# Chronic inflammation versus control in Ly6C-high CD11b-low osteoclast precursors from mouse bone marrow

Ly6C-high CD11b-low monocytes, described as homeostatic osteoclast precursors, were sorted from the bone marrow of mice with experimentally induced chronic inflammation and of healthy controls. This subset forms osteoclasts efficiently at baseline and is reported to change little in function during inflammation.

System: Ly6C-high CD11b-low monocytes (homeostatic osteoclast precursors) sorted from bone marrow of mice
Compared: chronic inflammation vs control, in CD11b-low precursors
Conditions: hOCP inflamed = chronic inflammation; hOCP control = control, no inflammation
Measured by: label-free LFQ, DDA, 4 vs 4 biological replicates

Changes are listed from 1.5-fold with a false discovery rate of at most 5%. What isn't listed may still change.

Of 4069 proteins compared, 38 were higher and 71 lower in “hOCP inflamed” than in “hOCP control”.

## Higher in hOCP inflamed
gene	protein_name	fold	consistent_replicates
Tfrc	Transferrin receptor protein 1	4.3x	4/4
Camk2d	Calcium/calmodulin-dependent protein kinase type II subunit delta	2.7x	4/4
Hspa1a/Hspa1b	Heat shock 70 kDa protein 1A	2.3x	4/4
Actn1	Alpha-actinin-1	2.3x	2/2
S100a8	Protein S100-A8	2.3x	4/4
Gatm	Glycine amidinotransferase, mitochondrial	2.3x	4/4
Asns	Asparagine synthetase [glutamine-hydrolyzing]	2.2x	4/4
S100a9	Protein S100-A9	2.2x	4/4
Mrps16	Small ribosomal subunit protein bS16m	2.1x	2/2
Rrs1	Ribosome biogenesis regulatory protein homolog	2x	4/4
Ctsc	Dipeptidyl peptidase 1	2x	4/4
Gbp7	Guanylate-binding protein 7	1.9x	4/4
Gclm	Glutamate--cysteine ligase regulatory subunit	1.8x	4/4
Hspe1	10 kDa heat shock protein, mitochondrial	1.7x	4/4
Igtp	Immunity-related GTPase family M protein 3	1.7x	3/3
Cox17	Cytochrome c oxidase copper chaperone	1.7x	4/4
Gnl3	Guanine nucleotide-binding protein-like 3	1.7x	4/4
Polr1g	DNA-directed RNA polymerase I subunit RPA34	1.6x	4/4
Dut	Deoxyuridine 5'-triphosphate nucleotidohydrolase	1.6x	4/4
Mrps7	Small ribosomal subunit protein uS7m	1.6x	3/3
Plk1	Serine/threonine-protein kinase PLK1	1.6x	4/4
Cox20	Cytochrome c oxidase assembly protein COX20, mitochondrial	1.6x	4/4
Rpf2	Ribosome production factor 2 homolog	1.6x	4/4
Ftsj3	pre-rRNA 2'-O-ribose RNA methyltransferase FTSJ3	1.6x	4/4
Gga2	ADP-ribosylation factor-binding protein GGA2	1.6x	2/2
Mrpl48	Large ribosomal subunit protein mL48	1.6x	4/4
Ddx56	Probable ATP-dependent RNA helicase DDX56	1.6x	4/4
Nop16	Nucleolar protein 16	1.6x	4/4
Ddx27	Probable ATP-dependent RNA helicase DDX27	1.5x	4/4
Creld2	Protein disulfide isomerase Creld2	1.5x	4/4
Cdca2	Cell division cycle-associated protein 2	1.5x	2/2
Llph	Protein LLP homolog	1.5x	4/4
Pdcd11	Protein RRP5 homolog	1.5x	4/4
Lonp2	Lon protease homolog 2, peroxisomal	1.5x	4/4
Mrps6	Small ribosomal subunit protein bS6m	1.5x	4/4
Gyg1	Glycogenin-1	1.5x	4/4
Kpna2	Importin subunit alpha-1	1.5x	4/4
Wdr74	WD repeat-containing protein 74	1.5x	4/4

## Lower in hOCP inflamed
gene_name	description	fold	consistent_replicates
Arhgef37	Rho guanine nucleotide exchange factor 37	4.1x	4/4
Ldhb	L-lactate dehydrogenase B chain	3.9x	4/4
Slfn5	Schlafen family member 5	3.7x	4/4
Plbd1	Phospholipase B-like 1	3.7x	3/3
Fn1	Fibronectin	2.8x	4/4
Padi2	Protein-arginine deiminase type-2	2.8x	4/4
Padi4	Protein-arginine deiminase type-4	2.7x	4/4
Acss1	Acetyl-coenzyme A synthetase 2-like, mitochondrial	2.6x	2/2
Arsb	Arylsulfatase B	2.5x	4/4
Camk1d	Calcium/calmodulin-dependent protein kinase type 1D	2.4x	4/4
Slfn1	Schlafen family member 1	2.4x	3/3
Ehd1	EH domain-containing protein 1	2.2x	4/4
Plek	Pleckstrin	2.2x	4/4
S100a6	Protein S100-A6	2.2x	4/4
Elane	Neutrophil elastase	2.1x	4/4
Haao	3-hydroxyanthranilate 3,4-dioxygenase	2.1x	4/4
Ca2	Carbonic anhydrase 2	2.1x	3/3
Abca3	Phospholipid-transporting ATPase ABCA3	2x	4/4
Kmt2a	Histone-lysine N-methyltransferase 2A	2x	2/2
Cpq	Carboxypeptidase Q	2x	3/3
S100a4	Protein S100-A4	2x	4/4
Ifi207	Interferon activated gene 207	1.9x	4/4
Rap1gap2	Rap1 GTPase-activating protein 2	1.9x	4/4
Itgam	Integrin alpha-M	1.9x	4/4
Bin3	Bridging integrator 3	1.8x	4/4
Capg	Macrophage-capping protein	1.8x	4/4
Ninj1	Ninjurin-1	1.8x	4/4
Ptprj	Receptor-type tyrosine-protein phosphatase eta	1.8x	4/4
C3	Complement C3	1.7x	4/4
Smarca2	SWI/SNF-related matrix-associated actin-dependent regulator of chromatin subfamily A member 2	1.7x	2/2
Unc119	Protein unc-119 homolog A	1.7x	3/3
Ptgs1	Prostaglandin G/H synthase 1	1.7x	2/2
Ckb	Creatine kinase B-type	1.7x	4/4
Gsn	Gelsolin	1.7x	4/4
Camk1	Calcium/calmodulin-dependent protein kinase type 1	1.7x	3/3
Ppp1r12c	Protein phosphatase 1 regulatory subunit 12C	1.7x	2/2
Chil3	Chitinase-like protein 3	1.7x	4/4
Ahnak	AHNAK nucleoprotein	1.6x	4/4
Csgalnact2	Chondroitin sulfate N-acetylgalactosaminyltransferase 2	1.6x	4/4
Ggh	Gamma-glutamyl hydrolase	1.6x	4/4
Akr1c13	Aldo-keto reductase family 1 member C13	1.6x	2/2
Pdcd4	Programmed cell death protein 4	1.6x	4/4
Isg15	Ubiquitin-like protein ISG15	1.6x	4/4
Lgals3bp	Galectin-3-binding protein	1.6x	4/4
Cryl1	Lambda-crystallin homolog	1.6x	4/4
Anxa5	Annexin A5	1.6x	4/4
Ighg2c	Ig gamma-2A chain C region secreted form	1.6x	4/4
Ak3	GTP:AMP phosphotransferase AK3, mitochondrial	1.6x	3/3
Ptpro	Receptor-type tyrosine-protein phosphatase O	1.6x	4/4
Prdx5	Peroxiredoxin-5, mitochondrial	1.6x	4/4
Crip1	Cysteine-rich protein 1	1.6x	4/4
Cnn2	Calponin-2	1.6x	4/4
Lsp1	Lymphocyte-specific protein 1	1.6x	4/4
Vcl	Vinculin	1.6x	4/4
Arrb1	Beta-arrestin-1	1.6x	4/4
Cryzl2	Quinone oxidoreductase-like protein 2	1.6x	3/3
Sfxn3	Sideroflexin-3	1.6x	4/4
Elmo2	Engulfment and cell motility protein 2	1.6x	4/4
Rad51ap1	RAD51-associated protein 1	1.6x	3/3
Tiam1	Rho guanine nucleotide exchange factor TIAM1	1.6x	4/4
Kctd12	BTB/POZ domain-containing protein KCTD12	1.5x	4/4
Stk10	Serine/threonine-protein kinase 10	1.5x	4/4
Atp2a3	Sarcoplasmic/endoplasmic reticulum calcium ATPase 3	1.5x	4/4
Gbe1	1,4-alpha-glucan-branching enzyme	1.5x	4/4
Prex1	Phosphatidylinositol 3,4,5-trisphosphate-dependent Rac exchanger 1 protein	1.5x	4/4
Emilin2	EMILIN-2	1.5x	4/4
Tlr9	Toll-like receptor 9	1.5x	2/2
Eif4g3	Eukaryotic translation initiation factor 4 gamma 3	1.5x	3/3
Sell	L-selectin	1.5x	4/4
Napsa	Napsin-A	1.5x	3/3
F13a1	Coagulation factor XIII A chain	1.5x	4/4

Proteins rising with inflammation include transferrin receptor, PLK1, dUTPase and many ribosome biogenesis factors (GNL3, NOP16, RRS1, DDX56, WDR74), pointing to increased growth and proliferation, along with S100-A8 and S100-A9. Several proteins that fall are characteristic of CD11b-high cells, such as integrin alpha-M itself, PADI4 and Schlafen 1 and 5. Part of the decrease may therefore reflect a shift in which cells fall within the CD11b-low sorting gate.